== GNAZ (G protein subunit alpha z) in Bos taurus ==

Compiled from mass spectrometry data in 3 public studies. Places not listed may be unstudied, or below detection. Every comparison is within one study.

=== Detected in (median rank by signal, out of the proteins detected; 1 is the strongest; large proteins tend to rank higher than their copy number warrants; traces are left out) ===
arcuate nucleus  rank 1400 of 4300 (1 study)

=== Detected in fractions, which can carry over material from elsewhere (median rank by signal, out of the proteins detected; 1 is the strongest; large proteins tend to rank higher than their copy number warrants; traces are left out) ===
rod outer segments, membranes  rank 200 of 2900 (1 study)
uterine fluid, extracellular vesicles  rank 230 of 1200 (1 study)